Title: col-117 COLlagen, Caenorhabditis elegans

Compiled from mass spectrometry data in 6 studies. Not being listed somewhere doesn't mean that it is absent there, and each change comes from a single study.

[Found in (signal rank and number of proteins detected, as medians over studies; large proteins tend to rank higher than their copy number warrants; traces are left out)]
larva: rank 630 of 3300 (1 study)
whole body: rank 1800 of 4900 (2 studies, 1100 to 2400)
dauer larva: rank 1800 of 3100 (1 study)
whole animal: rank 2900 of 6000 (1 study)
young adult: rank 2900 of 4900 (1 study)

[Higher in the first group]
whole daf-2(e1370) mutant Caenorhabditis elegans larvae; L3 larvae (exiting dauer) vs dauer larvae: 12× (n=3)

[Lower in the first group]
whole L1 larvae of Caenorhabditis elegans (wild type N2); UV-B (60 mJ/cm2, 6 h) vs mock treatment: 5.4× (n=5)
whole L1 larvae of Caenorhabditis elegans lin-52(n771) mutants; UV-B (60 mJ/cm2, 6 h) vs mock treatment: 5× (n=5)